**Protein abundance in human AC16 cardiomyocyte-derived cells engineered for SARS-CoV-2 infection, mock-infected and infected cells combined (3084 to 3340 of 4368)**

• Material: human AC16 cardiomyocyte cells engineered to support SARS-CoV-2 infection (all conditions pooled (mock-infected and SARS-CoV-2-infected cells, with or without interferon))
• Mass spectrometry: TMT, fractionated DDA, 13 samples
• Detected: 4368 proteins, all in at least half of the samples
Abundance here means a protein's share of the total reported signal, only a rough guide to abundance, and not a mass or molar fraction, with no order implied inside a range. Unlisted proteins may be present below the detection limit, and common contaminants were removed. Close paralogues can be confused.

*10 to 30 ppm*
AAR2; ABL1; ACSS2; AFDN; AFG2A; AKAP9; AKT3; ALAD; AMOTL2; ANKRD28; ANKS1A; ARHGEF12; ARL2; ARL6IP4; ARMC6.
ARRB2; ASCC2; ATG12; ATG9A; ATL2; ATP6V1F; AVEN; B4GALT4; BABAM1; BCKDHA; BGN; BOD1; BPHL; C1orf50; CCDC90B.
CCDC91; CCDC97; CD47; CEMIP; CEP131; CEP350; CHD3; CHRAC1; CIAO1; CIAO2B; CLSPN; COL4A2; COMMD4; COX20; CPSF2.
CRELD2; DAP; DCTD; DHCR7; DHRS11; DHX8; DLC1; DNAAF5; DNAJC11; DNAJC21; DNTTIP1; DPP9; DPY30; DTL; DYRK1A.
ECD; EEF1E1; ELP4; EMILIN1; EPHX1; ERGIC3; ERI3; EXOC1; EXOC4; EXOSC7; F8A1; FADD; FAM83G; FBXO22; FCHO2.
FCHSD1; FNBP1L; FNDC3A; FOXK2; GABARAPL2; GALNT7; GCSH; GGA1; GLB1; GOLGA5; GOSR2; GPATCH8; GTF2E1; GYG1; H2AZ2/H2AZ1.
H3-3A; HACD2; HDAC7; HEATR3; HIP1R; HMG20A; HMMR; HPF1; HSPB6; HSPBP1; IFT25; IGFBP3; IMP3; INTS3; IRF2BPL.
ISY1; JUND; KGD4; KIAA1217; KIAA2013; KLF16; KPNA3; KYAT1; L3HYPDH; LANCL2; LPXN; LSM1; LTN1; LUC7L; MAGT1.
MAP3K7; MAP4K5; MASTL; MAX; MAZ; MB21D2; MCCC2; MECR; MED25/PTOV1; MEMO1; METTL1; MGAT1; MGLL; MGME1; MGST1.
MICU1; MIDEAS; MKKS; MOCS2; MORF4L2; MPI; MRPL17; MRPL2; MRPL35; MRPS35; MSI2/MSI1; MTCH1; MTFR1; MTMR2; NCAPD3.
NDUFAF3; NDUFB11; NDUFB3; NDUFB6; NEDD4; NF2; NFS1; NIT1; NMNAT1; NPC1; NQO2; NR2C2AP; NT5C2; NUDT1; NUDT15.
NUP133; NVL; OGFOD1; ORC2; OS9; OSBPL11; PALS2; PAM16; PBXIP1; PCNT; PEX14; PHACTR4; PHF3; PLP2; PNKP.
POLD2; POLR2D; POLR2L; POLR3F; PON2; PPIE; PPP1CC; PRKCI; PSMG3; PTCD3; QPRT; RABGAP1L; RABL6; RB1; RBIS.
RECQL4; RELCH; RFLNB; RHOB; RHOT2; RIOK2; RIOX2; RNF126; RNGTT; ROMO1; RPF1; RRAS; RUNX2/RUNX3; SACM1L; SAP130.
SCAMP2; SCAMP3; SELENOM; SKIC2; SLC16A3; SLC9A1; SMARCD1; SMG6; SMURF2; SNF8; SNRNP27; SNTB1; SNX16; SS18; STEAP3.
STX4; SYTL4; SZRD1; TBK1; TCF12; TFB1M; TFE3; THEM6; THG1L; THUMPD3; TM9SF4; TMEM256; TP53BP2; TRADD; TRIP13.
TST; URI1; VEZF1; VPS33B; VPS37B; WARS2; WASHC4; WBP2; WIPF1; WIZ; WTAP; ZFAND1; ZGPAT; ZMYM3; ZNF143.
ZNF280C; ZNF592.